IPO9 (Importin 9), Chlorocebus sabaeus

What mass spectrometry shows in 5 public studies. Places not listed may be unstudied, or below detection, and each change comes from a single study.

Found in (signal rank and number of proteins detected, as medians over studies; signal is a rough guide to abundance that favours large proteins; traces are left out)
• Vero E6 cells  no. 900 of 5100 (2 studies, 500 to 1300)
• COS-7 cells  no. 1600 of 7900 (1 study)
• Vero E6 cells (Chlorocebus sabaeus with Severe acute respiratory syndrome coronavirus 2)  no. 1200 of 4300 (4 studies, 950 to 1400)